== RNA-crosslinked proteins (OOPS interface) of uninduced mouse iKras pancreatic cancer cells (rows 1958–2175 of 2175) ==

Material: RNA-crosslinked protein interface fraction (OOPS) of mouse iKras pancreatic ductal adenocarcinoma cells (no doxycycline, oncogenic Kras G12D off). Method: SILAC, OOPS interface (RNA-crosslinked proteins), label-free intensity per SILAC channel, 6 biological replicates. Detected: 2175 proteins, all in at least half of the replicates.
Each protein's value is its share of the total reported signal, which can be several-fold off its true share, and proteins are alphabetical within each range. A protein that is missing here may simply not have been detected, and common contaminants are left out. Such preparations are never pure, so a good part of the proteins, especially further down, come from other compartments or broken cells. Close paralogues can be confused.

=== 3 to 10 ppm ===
  Acat1 [known location: mitochondrion]
  Adgre5 [known location: cell membrane and secreted]
  Adgrl3
  Adrm1 [known location: cytoplasm and nucleus]
  Ak1 [known location: cytoplasm]
  Akap1 [known location: mitochondrion and endoplasmic reticulum]
  Akap9 [known location: Golgi and cytoplasm]
  Akt1 [known location: cytoplasm and nucleus]
  Ap2m1 [known location: cell membrane and membrane]
  Arap3 [known location: cytoplasm and cell membrane]
  Atl3 [known location: endoplasmic reticulum]
  Atp5f1c [known location: mitochondrion]
  Bend3 [known location: nucleus and nucleolus]
  Bin1 [known location: nucleus and cytoplasm]
  Bud31 [known location: nucleus]
  Carmil1 [known location: cytoplasm and cytoskeleton]
  Ccdc22 [known location: endosome and cytoplasm]
  Cdc123 [known location: cytoplasm]
  Chmp1b1 [known location: cytoplasm and cytosol]
  Cic [known location: nucleus]
  Cluh [known location: cytoplasm and cytoplasmic granule]
  Dnaja1 [known location: membrane and cytoplasm]
  Dnaja2 [known location: membrane]
  Dnm1l [known location: cytoplasm and cytosol]
  Drap1 [known location: nucleus]
  Eif4e2 [known location: cytoplasm and p-body]
  Fam107b
  Gmfb
  Gys1
  H2ax [known location: nucleus and chromosome]
  H3-3a/H3-5 [known location: nucleus and chromosome]
  Hk2 [known location: mitochondrion and cytoplasm]
  Hmga1 [known location: nucleus and chromosome]
  Hpcal1 [known location: membrane]
  Inpp1
  Ipo7 [known location: cytoplasm and nucleus]
  Isyna1 [known location: cytoplasm]
  Kif4 [known location: nucleus and chromosome]
  Kpna4 [known location: cytoplasm and nucleus]
  Lamc2 [known location: secreted and extracellular space]
  Lsg1 [known location: cytoplasm and endoplasmic reticulum]
  Macroh2a1 [known location: nucleus and chromosome]
  Mcm4 [known location: nucleus and chromosome]
  Mcmbp [known location: nucleus]
  Med1 [known location: nucleus]
  Mroh1 [known location: lysosome]
  Mrpl10 [known location: mitochondrion]
  Mrpl14 [known location: mitochondrion]
  Msh2 [known location: nucleus and chromosome]
  Myo1e [known location: cytoplasm and cell junction]
  Naa25 [known location: cytoplasm]
  Nol11 [known location: nucleus and nucleolus]
  Nsfl1c [known location: nucleus and Golgi]
  Nsun5 [known location: nucleus and nucleolus]
  Nudc [known location: cytoplasm and cytoskeleton]
  Nup88 [known location: nucleus and nuclear pore complex]
  Nxn [known location: cytoplasm and cytosol]
  Ofd1 [known location: cytoplasm and cytoskeleton]
  Pard3 [known location: cytoplasm and endomembrane system]
  Parp4 [known location: cytoplasm and nucleus]
  Pdxdc1
  Pfdn4
  Pgm3
  Pgp
  Phb2 [known location: mitochondrion and cytoplasm]
  Phf6 [known location: nucleus and nucleolus]
  Pip4k2c [known location: endoplasmic reticulum and cytoplasm]
  Plekhg3 [known location: cytoplasm and cytoskeleton]
  Pmpca [known location: mitochondrion]
  Pold1 [known location: nucleus]
  Ppic [known location: cytoplasm]
  Prune1 [known location: cytoplasm and nucleus]
  Ptprb [known location: membrane]
  Pus7 [known location: nucleus]
  Sap30bp [known location: nucleus]
  Scp2 [known location: cytoplasm and peroxisome]
  Slc7a6 [known location: cell membrane]
  Srbd1
  Stx16 [known location: Golgi]
  Stx7 [known location: early endosome membrane]
  Tgfb1 [known location: secreted and extracellular space]
  Tma16 [known location: nucleus]
  Ube2d3 [known location: cell membrane and endosome membrane]
  Utp14b [known location: nucleus and nucleolus]
  Vill
  Vps18 [known location: late endosome membrane and lysosome]
  Wapl [known location: nucleus and chromosome]

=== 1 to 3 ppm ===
  Acadsb [known location: mitochondrion]
  Aen [known location: nucleus and nucleolus]
  Ankrd11 [known location: nucleus]
  Anxa13 [known location: apical cell membrane and cell membrane]
  Ap1b1 [known location: cytoplasmic vesicle and clathrin-coated vesicle membrane]
  Ap3d1 [known location: cytoplasm and Golgi]
  Arhgap1 [known location: cytoplasm]
  B3gnt3 [known location: Golgi]
  Bcas2 [known location: nucleus and nucleolus]
  Btaf1
  Cdan1 [known location: cytoplasm and nucleus]
  Cdk1 [known location: nucleus and cytoplasm]
  Cdk13 [known location: nucleus]
  Cdk5rap2 [known location: cytoplasm and cytoskeleton]
  Cnot2 [known location: cytoplasm and nucleus]
  Commd2 [known location: cytoplasm]
  Copb1 [known location: cytoplasm and Golgi]
  Cops3 [known location: cytoplasm and nucleus]
  Cpsf3 [known location: nucleus]
  Crnkl1 [known location: nucleus]
  Ctcf [known location: nucleus and nucleoplasm]
  Custos [known location: nucleus]
  Dnajb11 [known location: endoplasmic reticulum]
  Ehd2 [known location: cell membrane and membrane]
  Eif3f [known location: cytoplasm]
  Eif3h [known location: cytoplasm]
  Eif3l [known location: cytoplasm]
  Exosc4 [known location: cytoplasm and nucleus]
  Fis1 [known location: mitochondrion and peroxisome]
  Foxk1 [known location: nucleus and cytoplasm]
  Galnt2 [known location: Golgi and secreted]
  Gapvd1 [known location: membrane and endosome]
  Garre1
  Gemin2 [known location: nucleus and gem]
  Gfm1 [known location: mitochondrion]
  Gfpt1
  Gigyf1
  Gnaq [known location: cell membrane and Golgi]
  Grcc10 [known location: cytoplasm]
  Haus5 [known location: cytoplasm and cytoskeleton]
  Hdhd2
  Hs2st1 [known location: Golgi]
  Iars2 [known location: mitochondrion]
  Impa1 [known location: cytoplasm]
  Kirrel1 [known location: cell membrane]
  Klc2 [known location: cytoplasm and cytoskeleton]
  Las1l [known location: nucleus and nucleolus]
  Lims1 [known location: cell junction and focal adhesion]
  Lss [known location: endoplasmic reticulum]
  Map1s [known location: nucleus and cytoplasm]
  Marcks [known location: cell membrane and cytoplasm]
  Mbd1 [known location: nucleus and chromosome]
  Mdn1
  Mettl13 [known location: cytoplasm and nucleus]
  Mia2 [known location: endoplasmic reticulum]
  Minpp1 [known location: endoplasmic reticulum and secreted]
  Mnat1 [known location: nucleus]
  Mob1a
  Morc2a [known location: nucleus and cytoplasm]
  Morf4l2 [known location: nucleus]
  Mthfd1l [known location: mitochondrion]
  Naf1 [known location: cytoplasm and nucleus]
  Nat10 [known location: nucleus and nucleolus]
  Ndufa6 [known location: mitochondrion]
  Ndufb10 [known location: mitochondrion]
  Nfkbie [known location: cytoplasm]
  Nradd [known location: cell membrane and nucleus]
  Nucks1 [known location: nucleus and chromosome]
  Nup93 [known location: nucleus and nuclear pore complex]
  Oxct1 [known location: mitochondrion]
  Papss1
  Parp3 [known location: nucleus and chromosome]
  Pcsk9 [known location: cytoplasm and secreted]
  Pelo [known location: cytoplasm]
  Phpt1 [known location: cytoplasm]
  Pimreg [known location: nucleus and nucleolus]
  Psmb1 [known location: cytoplasm and nucleus]
  Psmd13
  Psmd3
  Psme1
  Ptrh1
  Qrich1 [known location: nucleus and cytoplasm]
  Rab11fip1 [known location: recycling endosome and cytoplasmic vesicle]
  Rfc4 [known location: nucleus]
  Skic2 [known location: nucleus and cytoplasm]
  Smarca5 [known location: nucleus and chromosome]
  Smg6 [known location: nucleus and nucleolus]
  Srp14 [known location: cytoplasm]
  Strbp [known location: cytoplasm and cytoskeleton]
  Sugt1 [known location: cytoplasm and nucleus]
  Tbce [known location: cytoplasm and cytoskeleton]
  Tmf1 [known location: cytoplasm and nucleus]
  Tnpo3 [known location: nucleus and cytoplasm]
  Tomm70 [known location: mitochondrion]
  Trim26 [known location: cytoplasm and nucleus]
  Tsen34 [known location: nucleus and nucleolus]
  Ublcp1 [known location: nucleus]
  Ubr4 [known location: cytoplasm and cytoskeleton]
  Uhrf1 [known location: nucleus]
  Usp47 [known location: cytoplasm]
  Vasn [known location: membrane]
  Virma [known location: nucleus and nucleoplasm]
  Vta1 [known location: cytoplasm and endosome membrane]
  Xab2 [known location: nucleus]
  Znf598 [known location: cytoplasm and cytosol]

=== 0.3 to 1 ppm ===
  Aldh16a1
  Arl1 [known location: Golgi and membrane]
  C1qbp [known location: mitochondrion and nucleus]
  Chd2 [known location: nucleus]
  Clns1a [known location: cytoplasm and cytosol]
  Cmas [known location: nucleus]
  Cog7 [known location: Golgi]
  D17H6S56E-5
  Ddx47 [known location: nucleus and nucleolus]
  Echs1 [known location: mitochondrion]
  Ehbp1l1 [known location: endosome and recycling endosome]
  Eif2b3
  Grk6/Grk5 [known location: membrane]
  Gtf2i [known location: cytoplasm and nucleus]
  Lsm5 [known location: nucleus]
  Mast4 [known location: cytoplasm]
  Mms19 [known location: nucleus and cytoplasm]
  Naxd [known location: mitochondrion]
  Nup188 [known location: nucleus and nuclear pore complex]
  Pdcl [known location: cell projection and cilium]
  Rps6ka3 [known location: nucleus and cytoplasm]
  Sbf1 [known location: cytoplasm and perinuclear region]
  Stag2 [known location: nucleus and chromosome]
  Tasor2
  Ufl1 [known location: endoplasmic reticulum and cytoplasm]

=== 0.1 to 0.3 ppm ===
  E9Q212